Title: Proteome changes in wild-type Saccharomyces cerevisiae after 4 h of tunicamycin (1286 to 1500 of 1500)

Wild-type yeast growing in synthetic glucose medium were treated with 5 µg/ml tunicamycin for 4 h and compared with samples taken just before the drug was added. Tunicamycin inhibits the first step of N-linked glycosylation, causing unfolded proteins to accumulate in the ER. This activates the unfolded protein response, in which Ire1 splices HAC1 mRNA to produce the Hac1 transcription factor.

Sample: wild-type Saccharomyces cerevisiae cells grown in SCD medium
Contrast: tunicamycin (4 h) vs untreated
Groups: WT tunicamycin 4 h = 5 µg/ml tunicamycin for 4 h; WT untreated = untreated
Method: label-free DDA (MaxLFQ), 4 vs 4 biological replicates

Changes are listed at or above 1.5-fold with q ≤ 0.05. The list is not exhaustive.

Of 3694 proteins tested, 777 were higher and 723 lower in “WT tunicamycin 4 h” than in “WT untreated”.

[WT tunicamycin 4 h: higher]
Iron transporter FTH1 (FTH1): 1.6×; UBX domain-containing protein 7 (UBX7): 1.6×; Mediator of RNA polymerase II transcription subunit 4 (MED4): 1.6×; High osmolarity signaling protein SHO1 (SHO1): 1.6×; Cytochrome c mitochondrial import factor CYC2 (CYC2): 1.6×; Probable alcohol acetyltransferase (IMO32): 1.6×; Protein transport protein SEC20 (SEC20): 1.6×; Protein ZRG17 (ZRG17): 1.6×; Actin-related protein 2/3 complex subunit 2 (ARC35): 1.6×; Actin-related protein 2/3 complex subunit 1 (ARC40): 1.6×; t-SNARE affecting a late Golgi compartment protein 2 (TLG2): 1.6×; Vesicular-fusion protein SEC18 (SEC18): 1.6×; Protein YOP1 (YOP1): 1.6×.
Class E vacuolar protein-sorting machinery protein HSE1 (HSE1): 1.6×; Protein transport protein SEC24 (SEC24): 1.6×; DNA topoisomerase 1 (TOP1): 1.6×; Cytochrome c oxidase subunit 13, mitochondrial (COX13): 1.6×; Protein COS9 (COS9): 1.6×; UBA domain-containing protein RUP1 (RUP1): 1.6×; Inositol monophosphatase 2 (INM2): 1.6×; Cell division control protein 48 (CDC48): 1.6×; Peroxiredoxin DOT5 (DOT5): 1.6×; Cytochrome c oxidase assembly factor 6 (COA6): 1.6×; 3-methyl-2-oxobutanoate hydroxymethyltransferase (ECM31): 1.6×; Protein HUA2 (HUA2): 1.6×; Prephenate dehydrogenase [NADP(+)] (TYR1): 1.6×.
Chaotic nuclear migration protein 67 (CNM67): 1.6×; Dihydrolipoyllysine-residue succinyltransferase component of 2-oxoglutarate dehydrogenase complex, mitochondrial (KGD2): 1.6×; UDP-N-acetylglucosamine transferase subunit ALG13 (ALG13): 1.6×; Protein ERP1 (ERP1): 1.6×; Peroxisomal biogenesis factor 3 (PEX3): 1.6×; Aminopeptidase 2, mitochondrial (APE2): 1.6×; Chromatin-remodeling ATPase INO80 (INO80): 1.6×; Calcium-transporting ATPase 1 (PMR1): 1.6×; Cu(2+) suppressing and bleomycin sensitive protein 1 (CUB1): 1.6×; Aldehyde reductase YPR1 (YPR1): 1.6×; Protein translocation protein SEC63 (SEC63): 1.6×; Vacuolar protein sorting-associated protein 1 (VPS1): 1.6×; UBX domain-containing protein 5 (UBX5): 1.6×.
AP-1 complex subunit sigma-1 (APS1): 1.6×; Golgi apparatus membrane protein TVP23 (TVP23): 1.6×; Uncharacterized membrane protein YLR326W (YLR326W): 1.6×; ATP synthase subunit f, mitochondrial (ATP17): 1.6×; Filament protein FIN1 (FIN1): 1.6×; Protoporphyrinogen oxidase (HEM14): 1.6×; Proline-rich protein LAS17 (LAS17): 1.6×; SNF1 protein kinase subunit beta-3 (GAL83): 1.6×; UBX domain-containing protein 2 (UBX2): 1.6×; Triacylglycerol lipase 3 (TGL3): 1.6×; Mitochondrial inner membrane i-AAA protease supercomplex subunit MGR3 (MGR3): 1.6×; FAD-linked sulfhydryl oxidase ERV2 (ERV2): 1.6×; Protein BMH2 (BMH2): 1.6×.
Pyruvate carboxylase 1 (PYC1): 1.6×; NADPH-dependent 1-acyldihydroxyacetone phosphate reductase (AYR1): 1.6×; Pore membrane protein of 33 kDa (POM33): 1.6×; Protein SOK1 (SOK1): 1.6×; Probable GTPase-activating protein GYL1 (GYL1): 1.6×; Ankyrin repeat-containing protein YGL242C (YGL242C): 1.6×; Inner kinetochore subunit MHF2 (MHF2): 1.5×; LSM2-LSM8 complex subunit LSM8 (LSM8): 1.5×; Nuclear control of ATPase protein 2 (NCA2): 1.5×; Glutaredoxin-8 (GRX8): 1.5×; Co-chaperone protein SBA1 (SBA1): 1.5×; Ubiquinone biosynthesis protein COQ9, mitochondrial (COQ9): 1.5×; Acetyl-CoA acetyltransferase (ERG10): 1.5×.
Protein HRI1 (HRI1): 1.5×; Glucan 1,3-beta-glucosidase (BGL2): 1.5×; Nucleus-vacuole junction protein 2 (NVJ2): 1.5×; Phosphoribomutase (PRM15): 1.5×; Protein MSN5 (MSN5): 1.5×; D-2-hydroxyglutarate--pyruvate transhydrogenase DLD2 (DLD2): 1.5×; Protein CASP (COY1): 1.5×; ISWI one complex protein 2 (IOC2): 1.5×; Protein MON2 (MON2): 1.5×; Glucosidase 2 subunit alpha (ROT2): 1.5×; Mitofissin (ATG44): 1.5×; Superoxide dismutase [Mn], mitochondrial (SOD2): 1.5×; Regulatory protein SIR3 (SIR3): 1.5×.
GRASP65 homolog protein 1 (GRH1): 1.5×; Cytochrome b-c1 complex subunit 10, mitochondrial (QCR10): 1.5×; Family of serine hydrolases 3 (FSH3): 1.5×; GTP-binding protein RHO1 (RHO1): 1.5×; Protein MSS18 (MSS18): 1.5×; Saccharolysin (PRD1): 1.5×; Fumarate reductase 1 (FRD1): 1.5×; Dephospho-CoA kinase CAB5 (CAB5): 1.5×; Histone acetyltransferase RTT109 (RTT109): 1.5×; Ran-specific GTPase-activating protein 30 (YRB30): 1.5×; Altered inheritance of mitochondria protein 9, mitochondrial (AIM9): 1.5×; Peptidyl-prolyl cis-trans isomerase (CPR1): 1.5×; High-affinity methionine permease (MUP1): 1.5×.
Vacuolar protein sorting-associated protein 27 (VPS27): 1.5×; Glucosidase 2 subunit beta (GTB1): 1.5×; Protein CWH43 (CWH43): 1.5×; 6-phosphogluconolactonase-like protein 2 (SOL2): 1.5×; Peptidyl-prolyl cis-trans isomerase CPR6 (CPR6): 1.5×; Transposon Ty2-C Gag-Pol polyprotein (TY2B-C): 1.5×; Cytochrome b-c1 complex subunit 7, mitochondrial (QCR7): 1.5×; Signal peptidase complex subunit 3 (SPC3): 1.5×; Ino eighty subunit 4 (IES4): 1.5×; Actin-related protein 2/3 complex subunit 3 (ARC18): 1.5×; Glutamine-dependent NAD(+) synthetase (QNS1): 1.5×; Reduced viability upon starvation protein 167 (RVS167): 1.5×; Diphosphoinositol polyphosphate phosphohydrolase DDP1 (DDP1): 1.5×.

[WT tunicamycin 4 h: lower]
Transcriptional activator HAP2 (HAP2): 1.6×; Translation machinery-associated protein 22 (TMA22): 1.6×; Deoxyhypusine synthase (DYS1): 1.6×; DNA-directed RNA polymerase III subunit RPC1 (RPO31): 1.6×; Transcriptional regulator MIT1 (MIT1): 1.6×; Aspartate-semialdehyde dehydrogenase (HOM2): 1.6×; Obg-like ATPase 1 (OLA1): 1.6×; ATP phosphoribosyltransferase (HIS1): 1.6×; Citrate/oxoglutarate carrier protein (YHM2): 1.6×; Nuclear import protein MOG1 (MOG1): 1.6×; Glycine dehydrogenase (decarboxylating), mitochondrial (GCV2): 1.6×; Ribonucleases P/MRP protein subunit POP6 (POP6): 1.6×; Inositol monophosphatase 1 (INM1): 1.6×; Citrate synthase, peroxisomal (CIT2): 1.6×; Serine/threonine-protein kinase CLA4 (CLA4): 1.6×; Oxysterol-binding protein homolog 3 (OSH3): 1.6×; Cytosine deaminase (FCY1): 1.6×; DNA-directed RNA polymerases I, II, and III subunit RPABC5 (RPB10): 1.6×; tRNA (cytidine(32)/guanosine(34)-2'-O)-methyltransferase (TRM7): 1.6×.
Translation initiation factor eIF2B subunit beta (GCD7): 1.6×; SUMO-conjugating enzyme UBC9 (UBC9): 1.6×; DNA-directed RNA polymerases I, II, and III subunit RPABC3 (RPB8): 1.6×; Probable mannosyltransferase KTR7 (KTR7): 1.6×; Methionine--tRNA ligase, cytoplasmic (MES1): 1.6×; Pumilio homology domain family member 4 (PUF4): 1.6×; GTP cyclohydrolase 1 (FOL2): 1.6×; GPN-loop GTPase 1 (NPA3): 1.6×; Dihydroxy-acid dehydratase, mitochondrial (ILV3): 1.6×; Protein-lysine N-methyltransferase EFM5 (EFM5): 1.6×; Large ribosomal subunit protein bL17m (MRPL8): 1.6×; Protein phosphatase 2C homolog 2 (PTC2): 1.6×; Iron sulfur cluster assembly protein 1, mitochondrial (ISU1): 1.6×; Inosine-5'-monophosphate dehydrogenase 4 (IMD4): 1.6×; Kelch repeat-containing protein 3 (KEL3): 1.6×; Aspartic proteinase MKC7 (MKC7): 1.6×; Poly(A) RNA polymerase protein 2 (PAP2): 1.6×; Mediator of RNA polymerase II transcription subunit 20 (SRB2): 1.6×; Uncharacterized protein YPR063C (YPR063C): 1.6×.
Serine--tRNA ligase, cytoplasmic (SES1): 1.6×; Glutamate synthase [NADH] (GLT1): 1.6×; Protein kinase-like protein SCY1 (SCY1): 1.6×; Pre-mRNA-splicing factor PRP46 (PRP46): 1.6×; Coronin-like protein (CRN1): 1.6×; Eukaryotic translation initiation factor 4E (CDC33): 1.6×; Eukaryotic translation initiation factor 1A (TIF11): 1.6×; Imidazole glycerol phosphate synthase hisHF (HIS7): 1.6×; Ethanolamine-phosphate cytidylyltransferase (ECT1): 1.6×; Vacuolar lysine transporter YPQ1 (YPQ1): 1.6×; Translation machinery-associated protein 20 (TMA20): 1.6×; Ribosome biogenesis ATPase RIX7 (RIX7): 1.6×; Diphthine methyl ester synthase (DPH5): 1.6×; Porphobilinogen deaminase (HEM3): 1.6×; Protein YAE1 (YAE1): 1.6×; Broad-specificity phosphatase YOR283W (YOR283W): 1.6×; Large ribosomal subunit protein mL54 (MRPL37): 1.6×; Exosome complex component MTR3 (MTR3): 1.6×; Transgelin (SCP1): 1.6×.
Pre-rRNA-processing protein ESF2 (ESF2): 1.6×; tRNA (uracil-O(2)-)-methyltransferase (TRM44): 1.6×; E3 ubiquitin-protein ligase HEL2 (HEL2): 1.6×; Mitochondrial oxaloacetate transport protein (OAC1): 1.6×; U3 small nucleolar RNA-associated protein 7 (UTP7): 1.5×; Transmembrane 9 superfamily member 1 (EMP70): 1.5×; Suppressor of disruption of TFIIS (SDT1): 1.5×; Trafficking protein particle complex III-specific subunit 85 (TRS85): 1.5×; ER-derived vesicles protein ERV41 (ERV41): 1.5×; Ketol-acid reductoisomerase, mitochondrial (ILV5): 1.5×; Eukaryotic translation initiation factor 3 subunit A (RPG1): 1.5×; Tyrosine--tRNA ligase, cytoplasmic (TYS1): 1.5×; ATP-dependent RNA helicase eIF4A (TIF1): 1.5×; Glycine--tRNA ligase 1, mitochondrial (GRS1): 1.5×; tRNA (adenine(58)-N(1))-methyltransferase catalytic subunit TRM61 (GCD14): 1.5×; Pentafunctional AROM polypeptide (ARO1): 1.5×; Elongator complex protein 2 (ELP2): 1.5×; rRNA 2'-O-methyltransferase fibrillarin (NOP1): 1.5×; tRNA (adenine(58)-N(1))-methyltransferase non-catalytic subunit TRM6 (GCD10): 1.5×.
U3 small nucleolar RNA-associated protein 22 (UTP22): 1.5×; Guanylate kinase (GUK1): 1.5×; DASH complex subunit DAD3 (DAD3): 1.5×; H/ACA ribonucleoprotein complex subunit CBF5 (CBF5): 1.5×; Polyadenylate-binding protein, cytoplasmic and nuclear (PAB1): 1.5×; 5'-deoxynucleotidase YGK1 (YGK1): 1.5×; Bud site selection protein 27 (BUD27): 1.5×; CCR4-associated factor 4 (CAF4): 1.5×; Obg-like ATPase homolog (YLF2): 1.5×; Bud site selection protein 3 (BUD3): 1.5×; Chromatin structure-remodeling complex protein RSC6 (RSC6): 1.5×; Alanine--tRNA ligase, mitochondrial (ALA1): 1.5×; Eukaryotic peptide chain release factor subunit 1 (SUP45): 1.5×; Peroxisomal membrane protein PEX13 (PEX13): 1.5×; C-22 sterol desaturase ERG5 (ERG5): 1.5×; Guanine nucleotide exchange factor SRM1 (SRM1): 1.5×; Chromatin structure-remodeling complex subunit SFH1 (SFH1): 1.5×; Nascent polypeptide-associated complex subunit beta-1 (EGD1): 1.5×; DNA-directed RNA polymerase III subunit RPC10 (RPC11): 1.5×.
Arginine--tRNA ligase, cytoplasmic (YDR341C): 1.5×; Histidine--tRNA ligase, mitochondrial (HTS1): 1.5×; Small ribosomal subunit protein eS8B (RPS8B/RPS8A): 1.5×; Protein PBP4 (PBP4): 1.5×; Xanthine phosphoribosyltransferase 1 (XPT1): 1.5×; Amidophosphoribosyltransferase (ADE4): 1.5×; Eukaryotic translation initiation factor eIF-1 (SUI1): 1.5×; Large ribosomal subunit protein eL8A (RPL8A): 1.5×; L-2-aminoadipate reductase (LYS2): 1.5×; Spermine synthase SPE4 (SPE4): 1.5×; Ribonucleases P/MRP protein subunit POP8 (POP8): 1.5×; L-asparaginase 1 (ASP1): 1.5×; TATA-binding protein-associated factor MOT1 (MOT1): 1.5×; Serine hydroxymethyltransferase, cytosolic (SHM2): 1.5×; Isoleucine--tRNA ligase, cytoplasmic (ILS1): 1.5×; Exosome complex component RRP40 (RRP40): 1.5×.